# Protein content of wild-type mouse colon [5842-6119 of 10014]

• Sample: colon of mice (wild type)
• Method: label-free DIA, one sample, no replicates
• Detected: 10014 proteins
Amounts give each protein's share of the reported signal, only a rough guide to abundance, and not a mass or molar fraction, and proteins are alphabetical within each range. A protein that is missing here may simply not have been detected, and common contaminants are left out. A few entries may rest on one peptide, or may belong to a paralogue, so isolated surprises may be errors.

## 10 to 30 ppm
• Aars2
• Abl1
• Afm
• Agrn
• Ahdc1
• Ahsp
• Alg2
• Alkbh6
• Ankrd49
• Ano9
• Ap4m1
• Apoa2
• Atg101
• Atg14
• Atg2b
• Bach1
• Baiap2
• Bcas3
• Bclaf3
• Birc5
• Bloc1s4
• Bmp2k
• Bora
• Btc
• Card19
• Casz1
• Cc2d1b
• Ccn3
• Ccnt2
• Cdc37l1
• Cdh2
• Cdk16
• Cdyl
• Cep170b
• Cers4
• Ces2a
• Cetn3
• Chuk
• Cib1
• Cldn4
• Clec10a
• Cln5
• Cox10
• Csnk1g1
• Ctdspl2
• Ctnnal1
• Cx3cl1
• Dagla
• Dcaf6
• Dctpp1
• Ddx41
• Ddx50
• Ddx55
• Ddx59
• Dhps
• Dido1
• Dmpk
• Dmxl2
• Dock8
• Dxo
• Eci1
• Ecscr
• Ect2
• Edrf1
• Ehbp1l1
• Ell
• Enpp5
• Epb41l1
• Ercc6
• Etnk1
• Fastkd2
• Fbxo3
• Fdxr
• Fnbp4
• Fndc3b
• Frmd8
• Fsd1l
• Gab1
• Galnt10
• Gatb
• Gba2
• Gch1
• Gemin6
• Gfap
• Gins2
• Gnaz
• Gnb4
• Gng10
• Gsdmc3
• Gsdme
• Gstp2
• Gtpbp10
• Hcfc2
• Heatr5a
• Herc2
• Hgfac
• Hgsnat
• Hmcn1
• Hmcn2
• Hmmr
• Hook2
• Hscb
• Ift27
• Incenp
• Irf8
• Iscu
• Itch
• Josd1
• Kcnq1
• Kdelr3
• Kdm3b
• Kif22
• Kifbp
• Lage3
• Ldhd
• Lin54
• Lmbrd2
• Lmf1
• Lonp2
• Lpin3
• Lrch2
• Lrch4
• Lrrc8d
• Macrod1
• Mansc1
• Map2
• Mapk7
• Max
• Med10
• Med25
• Meis1
• Mepce
• Met
• Mettl6
• Mfap5
• Mkrn2
• Mlx
• Mob1a
• Mrps18a
• Mtfr2
• Mto1
• Nbn
• Nectin3
• Nemp1
• Net1
• Nf1
• Nfia
• Ngdn
• Nhlrc3
• Noa1
• Nopchap1
• Nos2
• Nradd
• Ocrl
• Ogfod1
• Ophn1
• Optn
• Orc4
• Ormdl2
• Osbpl10
• Otulinl
• Pank2
• Pard3
• Pard6g
• Pcsk1
• Pdk4
• Pgm2l1
• Phc2
• Pigb
• Pigo
• Pkig
• Pola1
• Pole4
• Polr1g
• Polr3f
• Ppp1r8
• Ppp2r1b
• Prmt7
• Prune2
• Prxl2c
• Pusl1
• Rab4a
• Rassf8
• Rbfox2
• Rbm38
• Reep6
• Rflnb
• Rgp1
• Rnf123
• Rnf128
• Rnf141
• Rnf25
• Rpl32-ps
• Rsrc1
• Rtn2
• Rwdd2b
• Sarg
• Scamp3
• Scin
• Sde2
• Setdb1
• Sgip1
• Sh3bp4
• Sidt2
• Sik3
• Sirt1
• Slc13a2
• Slc25a15
• Slc25a28
• Slc35d1
• Slc5a3
• Slc9a3
• Smad3
• Smarcad1
• Snx24
• Spg7
• Spryd7
• Ssbp3
• Stbd1
• Steep1
• Styk1
• Suds3
• Sugp1
• Syngr1
• Synj1
• Taf5
• Taf9
• Tango2
• Tatdn1
• Tbx3
• Tcaf1
• Tcea3
• Tcf4
• Tcn2
• Tdrd7
• Tgfbrap1
• Th
• Thap12
• Thbd
• Thbs4
• Thg1l
• Tlcd1
• Tmem135
• Tmem147
• Tmem161a
• Tmem186
• Tmem242
• Tmem41b
• Tnfaip2
• Tns4
• Tpx2
• Trdmt1
• Trim3
• Trim32
• Tsc2
• Tspan6
• Ttn
• Tusc2
• Tut7
• Ubl3
• Ubr3
• Urb1
• Urgcp
• Utp11
• Vamp5
• Vangl1
• Vav1
• Vps41
• Vti1a
• Was
• Wasf1
• Xpa
• Xrcc1
• Xxylt1
• Ypel5
• Zdhhc3
• Zer1
• Znf592